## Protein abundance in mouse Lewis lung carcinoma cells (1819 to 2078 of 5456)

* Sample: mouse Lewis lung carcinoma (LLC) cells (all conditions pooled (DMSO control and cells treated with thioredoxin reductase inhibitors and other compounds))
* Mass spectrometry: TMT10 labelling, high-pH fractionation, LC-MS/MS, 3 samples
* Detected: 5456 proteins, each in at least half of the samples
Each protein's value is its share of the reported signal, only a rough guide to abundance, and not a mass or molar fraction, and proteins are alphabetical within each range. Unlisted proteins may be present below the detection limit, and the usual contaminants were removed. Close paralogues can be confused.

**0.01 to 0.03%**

| gene name | description |
| --- | --- |
| Acadsb | Short/branched chain specific acyl-CoA dehydrogenase, mitochondrial |
| Acsl5 | Long-chain-fatty-acid--CoA ligase 5 |
| Adi1 | Acireductone dioxygenase |
| Afg3l1 | Mitochondrial inner membrane m-AAA protease component AFG3L1 |
| Akr1e2 | 1,5-anhydro-D-fructose reductase |
| Akr7a2 | Aflatoxin B1 aldehyde reductase member 2 |
| Anapc4 | Anaphase-promoting complex subunit 4 |
| Anapc5 | Anaphase-promoting complex subunit 5 |
| Ankrd28 | Serine/threonine-protein phosphatase 6 regulatory ankyrin repeat subunit A |
| Ap3m1 | AP-3 complex subunit mu-1 |
| Apobr | Apolipoprotein B receptor |
| Arf5 | ADP-ribosylation factor 5 |
| Arf6 | ADP-ribosylation factor 6 |
| Arfgef1 | Brefeldin A-inhibited guanine nucleotide-exchange protein 1 |
| Arhgap10 | Rho GTPase-activating protein 10 |
| Arhgap17 | Rho GTPase-activating protein 17 |
| Arhgap22 | Rho GTPase-activating protein 22 |
| Arih1 | E3 ubiquitin-protein ligase ARIH1 |
| Arpin | Arpin |
| Bcas2 | Pre-mRNA-splicing factor SPF27 |
| Blvrb | Flavin reductase (NADPH) |
| Capza1 | F-actin-capping protein subunit alpha-1 |
| Casp6 | Caspase-6 |
| Cbr3 | Carbonyl reductase [NADPH] 3 |
| Ccdc6 | Coiled-coil domain-containing protein 6 |
| Cdk12 | Cyclin-dependent kinase 12 |
| Chaf1a | Chromatin assembly factor 1 subunit A |
| Chaf1b | Chromatin assembly factor 1 subunit B |
| Champ1 | Chromosome alignment-maintaining phosphoprotein 1 |
| Chmp1a | Charged multivesicular body protein 1a |
| Chmp2b | Charged multivesicular body protein 2b |
| Chmp3 | Charged multivesicular body protein 3 |
| Cisd1 | CDGSH iron-sulfur domain-containing protein 1 |
| Cnot2 | CCR4-NOT transcription complex subunit 2 |
| Coasy | Bifunctional coenzyme A synthase |
| Comt | Catechol O-methyltransferase |
| Cops6 | COP9 signalosome complex subunit 6 |
| Cops7a | COP9 signalosome complex subunit 7a |
| Cpt1a | Carnitine O-palmitoyltransferase 1, liver isoform |
| Creld2 | Protein disulfide isomerase Creld2 |
| Crip2 | Cysteine-rich protein 2 |
| Crmp1 | Dihydropyrimidinase-related protein 1 |
| Csnk2b | Casein kinase II subunit beta |
| Cstb | Cystatin-B |
| Cstf2 | Cleavage stimulation factor subunit 2 |
| Ctbp2 | C-terminal-binding protein 2 |
| Ctdp1 | RNA polymerase II subunit A C-terminal domain phosphatase |
| Ctnna1 | Catenin alpha-1 |
| Cux1 | Homeobox protein cut-like 1 |
| Cwf19l1 | CWF19-like protein 1 |
| Dars2 | Aspartate--tRNA ligase, mitochondrial |
| Dazap1 | DAZ-associated protein 1 |
| Dcaf8 | DDB1- and CUL4-associated factor 8 |
| Ddx50 | ATP-dependent RNA helicase DDX50 |
| Denr | Density-regulated protein |
| Dlg1 | Disks large homolog 1 |
| Dnaaf10 | Dynein axonemal assembly factor 10 |
| Dnaja3 | DnaJ homolog subfamily A member 3, mitochondrial |
| Eefsec | Selenocysteine-specific elongation factor |
| Eif2b1 | Translation initiation factor eIF2B subunit alpha |
| Emc8 | ER membrane protein complex subunit 8 |
| Epb41l1 | Band 4.1-like protein 1 |
| Erc1 | ELKS/Rab6-interacting/CAST family member 1 |
| Ethe1 | Persulfide dioxygenase ETHE1, mitochondrial |
| Exoc1 | Exocyst complex component 1 |
| Faf2 | FAS-associated factor 2 |
| Fam91a1 | Protein FAM91A1 |
| Fam98b | Protein FAM98B |
| Fau | Ubiquitin-like FUBI-ribosomal protein eS30 fusion protein |
| Fhod1 | FH1/FH2 domain-containing protein 1 |
| Flot2 | Flotillin-2 |
| Fnbp1 | Formin-binding protein 1 |
| Fnbp4 | Formin-binding protein 4 |
| Fut8 | Alpha-(1,6)-fucosyltransferase |
| Gaa | Lysosomal alpha-glucosidase |
| Galk2 | N-acetylgalactosamine kinase |
| Galnt7 | N-acetylgalactosaminyltransferase 7 |
| Gar1 | H/ACA ribonucleoprotein complex subunit 1 |
| Get3 | ATPase GET3 |
| Ghitm | Growth hormone-inducible transmembrane protein |
| Glul | Glutamine synthetase |
| Gorasp2 | Golgi reassembly-stacking protein 2 |
| Gpt2 | Alanine aminotransferase 2 |
| Gpx4 | Phospholipid hydroperoxide glutathione peroxidase GPX4 |
| Grb2 | Growth factor receptor-bound protein 2 |
| Gsk3b | Glycogen synthase kinase-3 beta |
| Gstm5 | Glutathione S-transferase Mu 5 |
| Gtf3c4 | General transcription factor 3C polypeptide 4 |
| Hagh | Hydroxyacylglutathione hydrolase, mitochondrial |
| Hat1 | Histone acetyltransferase type B catalytic subunit |
| Herc4 | Probable E3 ubiquitin-protein ligase HERC4 |
| Hmga2 | High mobility group protein HMGI-C |
| Hpf1 | Histone PARylation factor 1 |
| Hsd17b11 | Estradiol 17-beta-dehydrogenase 11 |
| Hspbap1 | HSPB1-associated protein 1 |
| Htra1 | Serine protease HTRA1 |
| Htra2 | Serine protease HTRA2, mitochondrial |
| Idh3g | Isocitrate dehydrogenase [NAD] subunit gamma 1, mitochondrial |
| Itsn1 | Intersectin-1 |
| Iws1 | Protein IWS1 homolog |
| Jpt2 | Jupiter microtubule associated homolog 2 |
| Kpna4 | Karyopherin subunit alpha 4 |
| Kpna6 | Importin subunit alpha-7 |
| Lamp2 | Lysosome-associated membrane glycoprotein 2 |
| Lemd2 | LEM domain-containing protein 2 |
| Lims1 | LIM and senescent cell antigen-like-containing domain protein 1 |
| Lnpk | Endoplasmic reticulum junction formation protein lunapark |
| Lrpap1 | Alpha-2-macroglobulin receptor-associated protein |
| Lrrk2 | Leucine-rich repeat serine/threonine-protein kinase 2 |
| Lsm4 | U6 snRNA-associated Sm-like protein LSm4 |
| Lypla1 | Acyl-protein thioesterase 1 |
| Mak16 | Protein MAK16 homolog |
| Man2b1 | Lysosomal alpha-mannosidase |
| Mapk3 | Mitogen-activated protein kinase 3 |
| Mat2b | Methionine adenosyltransferase 2 subunit beta |
| Mavs | Mitochondrial antiviral-signaling protein |
| Mbd3 | Methyl-CpG-binding domain protein 3 |
| Mccc1 | Methylcrotonoyl-CoA carboxylase subunit alpha, mitochondrial |
| Mcu | Calcium uniporter protein, mitochondrial |
| Memo1 | Protein MEMO1 |
| Mrpl1 | Large ribosomal subunit protein uL1m |
| Mrpl13 | Large ribosomal subunit protein uL13m |
| Mrps15 | Small ribosomal subunit protein uS15m |
| Msto1 | Protein misato homolog 1 |
| Mtor | Serine/threonine-protein kinase mTOR |
| Mtpn | Myotrophin |
| Naca | Nascent polypeptide-associated complex subunit alpha, muscle-specific form |
| Nbas | Neuroblastoma amplified sequence |
| Ncln | BOS complex subunit NCLN |
| Ndc1 | Nucleoporin NDC1 |
| Ndufa10 | NADH dehydrogenase [ubiquinone] 1 alpha subcomplex subunit 10, mitochondrial |
| Ndufa8 | NADH dehydrogenase [ubiquinone] 1 alpha subcomplex subunit 8 |
| Ndufv2 | NADH dehydrogenase [ubiquinone] flavoprotein 2, mitochondrial |
| Nisch | Nischarin |
| Nkrf | NF-kappa-B-repressing factor |
| Nle1 | Notchless protein homolog 1 |
| Nol8 | Nucleolar protein 8 |
| Nop16 | Nucleolar protein 16 |
| Nqo2 | Ribosyldihydronicotinamide dehydrogenase [quinone] |
| Nras | GTPase NRas |
| Nt5c | 5'(3')-deoxyribonucleotidase, cytosolic type |
| Nt5c2 | Cytosolic purine 5'-nucleotidase |
| Nt5c3a | Cytosolic 5'-nucleotidase 3A |
| Nt5dc3 | 5'-nucleotidase domain-containing protein 3 |
| Nub1 | NEDD8 ultimate buster 1 |
| Nucb1 | Nucleobindin-1 |
| Nudcd2 | NudC domain-containing protein 2 |
| Nudcd3 | NudC domain-containing protein 3 |
| Nup35 | Nucleoporin NUP35 |
| Nup85 | Nuclear pore complex protein Nup85 |
| Nup88 | Nuclear pore complex protein Nup88 |
| Nutf2 | Nuclear transport factor 2 |
| Pabpn1 | Polyadenylate-binding protein 2 |
| Pafah1b3 | Platelet-activating factor acetylhydrolase IB subunit alpha1 |
| Palm | Paralemmin-1 |
| Pbdc1 | Protein PBDC1 |
| Pcid2 | PCI domain-containing protein 2 |
| Pcmt1 | Protein-L-isoaspartate(D-aspartate) O-methyltransferase |
| Pecr | Peroxisomal trans-2-enoyl-CoA reductase |
| Pelp1 | Proline-, glutamic acid- and leucine-rich protein 1 |
| Pfdn5 | Prefoldin subunit 5 |
| Phf5a | PHD finger-like domain-containing protein 5A |
| Pin1 | Peptidyl-prolyl cis-trans isomerase NIMA-interacting 1 |
| Pofut2 | GDP-fucose protein O-fucosyltransferase 2 |
| Pogz | Pogo transposable element with ZNF domain |
| Polr2e | DNA-directed RNA polymerases I, II, and III subunit RPABC1 |
| Ppih | Peptidyl-prolyl cis-trans isomerase H |
| Ppil1 | Peptidyl-prolyl cis-trans isomerase-like 1 |
| Ppp4r2 | Protein phosphatase 4, regulatory subunit 2 |
| Prpf38a | Pre-mRNA-splicing factor 38A |
| Psap | Prosaposin |
| Psmb3 | Proteasome subunit beta type-3 |
| Psmd9 | 26S proteasome non-ATPase regulatory subunit 9 |
| Psme3ip1 | PSME3-interacting protein |
| Psmg2 | Proteasome assembly chaperone 2 |
| Psph | Phosphoserine phosphatase |
| Ptgr3 | Prostaglandin reductase-3 |
| Ptma | Prothymosin alpha |
| Ptpn1 | Tyrosine-protein phosphatase non-receptor type 1 |
| Pus1 | Pseudouridylate synthase 1 homolog |
| Qki | KH domain-containing RNA-binding protein QKI |
| Rab1b | Ras-related protein Rab-1B |
| Rad21 | Double-strand-break repair protein rad21 homolog |
| Rars2 | Probable arginine--tRNA ligase, mitochondrial |
| Rbm12 | RNA-binding protein 12 |
| Rbm15 | RNA-binding protein 15 |
| Rbm42 | RNA-binding protein 42 |
| Rcor1 | REST corepressor 1 |
| Rela | Transcription factor p65 |
| Rhog | Rho-related GTP-binding protein RhoG |
| Rhot1 | Mitochondrial Rho GTPase 1 |
| Rhox2d | Reproductive homeobox 2D |
| Rnps1 | RNA-binding protein with serine-rich domain 1 |
| Rpf2 | Ribosome production factor 2 homolog |
| Rpl22 | Large ribosomal subunit protein eL22 |
| Rpl38 | Large ribosomal subunit protein eL38 |
| Rps14 | Small ribosomal subunit protein uS11 |
| Rps26 | Small ribosomal subunit protein eS26 |
| Rps29 | Small ribosomal subunit protein uS14 |
| Rrp1 | Ribosomal RNA processing protein 1 homolog A |
| Rrp15 | RRP15-like protein |
| RtcA | RNA 3'-terminal phosphate cyclase |
| Scpep1 | Retinoid-inducible serine carboxypeptidase |
| Scyl2 | SCY1-like protein 2 |
| Sdf2l1 | Stromal cell-derived factor 2-like protein 1 |
| Sel1l | Protein sel-1 homolog 1 |
| Sf3a2 | Splicing factor 3A subunit 2 |
| Sf3b6 | Splicing factor 3B subunit 6 |
| Sin3a | Paired amphipathic helix protein Sin3a |
| Slc12a4 | Solute carrier family 12 member 4 |
| Slc25a20 | Mitochondrial carnitine/acylcarnitine carrier protein |
| Slc39a10 | Zinc transporter ZIP10 |
| Slc4a7 | Anion exchange protein |
| Smpd4 | Sphingomyelin phosphodiesterase 4 |
| Snrpd3 | Small nuclear ribonucleoprotein Sm D3 |
| Snx12 | Sorting nexin-12 |
| Srfbp1 | Serum response factor-binding protein 1 |
| Srsf4 | Serine/arginine-rich splicing factor 4 |
| Ssr1 | Translocon-associated protein subunit alpha |
| Stam2 | Signal transducing adapter molecule 2 |
| Strn | Striatin |
| Stx12 | Syntaxin-12 |
| Sun1 | SUN domain-containing protein 1 |
| Supv3l1 | ATP-dependent RNA helicase SUPV3L1, mitochondrial |
| Tanc1 | Protein TANC1 |
| Tbce | Tubulin-specific chaperone E |
| Tfg | TFG protein |
| Tfip11 | Tuftelin-interacting protein 11 |
| Tiprl | TIP41-like protein |
| Tjp2 | Tight junction protein 2 |
| Tln2 | Talin-2 |
| Tm9sf4 | Transmembrane 9 superfamily member 4 |
| Tmed4 | Transmembrane emp24 domain-containing protein 4 |
| Triobp | TRIO and F-actin-binding protein |
| Trip10 | Cdc42-interacting protein 4 |
| Trmt1l | tRNA (guanine(27)-N(2))-dimethyltransferase |
| Uap1 | UDP-N-acetylhexosamine pyrophosphorylase |
| Ubxn4 | UBX domain-containing protein 4 |
| Ubxn7 | UBX domain-containing protein 7 |
| Ufd1 | Ubiquitin recognition factor in ER-associated degradation protein 1 |
| Uhrf1 | E3 ubiquitin-protein ligase UHRF1 |
| Upf2 | Regulator of nonsense transcripts 2 |
| Uqcrfs1 | Cytochrome b-c1 complex subunit Rieske, mitochondrial |
| Uqcrq | Cytochrome b-c1 complex subunit 8 |
| Urb1 | Nucleolar pre-ribosomal-associated protein 1 |
| Usp24 | Ubiquitin carboxyl-terminal hydrolase 24 |
| Utp11 | Probable U3 small nucleolar RNA-associated protein 11 |
| Vamp7 | Vesicle-associated membrane protein 7 |
| Vcam1 | Vascular cell adhesion protein 1 |
| Vta1 | Vacuolar protein sorting-associated protein VTA1 homolog |
| Washc2 | WASH complex subunit 2 |
| Wdr11 | WD repeat-containing protein 11 |
| Wipi2 | WD repeat domain phosphoinositide-interacting protein 2 |
| Wrnip1 | ATPase WRNIP1 |
| Xab2 | Pre-mRNA-splicing factor SYF1 |
| Ybx3 | Y-box-binding protein 3 |
| Ywhab | 14-3-3 protein beta/alpha |
| Znf207 | BUB3-interacting and GLEBS motif-containing protein ZNF207 |
| Znf800 | Zinc finger protein 800 |
| Zranb2 | Zinc finger Ran-binding domain-containing protein 2 |